**BT_1351 (Glucose-1-phosphate cytidylyltransferase), Bacteroides thetaiotaomicron**

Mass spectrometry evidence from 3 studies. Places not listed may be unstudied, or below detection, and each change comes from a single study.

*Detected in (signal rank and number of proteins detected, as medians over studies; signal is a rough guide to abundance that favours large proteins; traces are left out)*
  cultured cells (Bacteroides thetaiotaomicron with Agathobacter rectalis) [#680 of 2000 (1 study)]
  cultured cells [#790 of 2000 (3 studies, 680 to 930)]

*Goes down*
  rokA (glucokinase) deletion vs wild type [whole cells of Bacteroides thetaiotaomicron VPI-5482]: 1.7-fold (n=5)
  rokA deletion in ppGpp0 background vs ppGpp0 alone [whole cells of Bacteroides thetaiotaomicron VPI-5482]: 1.7-fold (n=6)